# Vitis vinifera VIT_18s0001g09220, adenine phosphoribosyltransferase

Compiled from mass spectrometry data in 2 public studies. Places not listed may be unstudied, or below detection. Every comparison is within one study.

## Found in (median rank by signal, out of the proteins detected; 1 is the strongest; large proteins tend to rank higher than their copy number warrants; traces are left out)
• berry mesocarp | rank 640 of 1400 (1 study)
• leaf petiole (Vitis vinifera with Grapevine red blotch virus) | rank 1600 of 4000 (1 study)
• leaf petiole | rank 1600 of 3900 (1 study)
• leaf (Vitis vinifera with Grapevine red blotch virus) | rank 1600 of 3000 (1 study)
• leaf | rank 1600 of 2900 (1 study)
• young leaf (Vitis vinifera with Grapevine red blotch virus) | rank 1600 of 2400 (1 study)
• young leaf | rank 1600 of 2400 (1 study)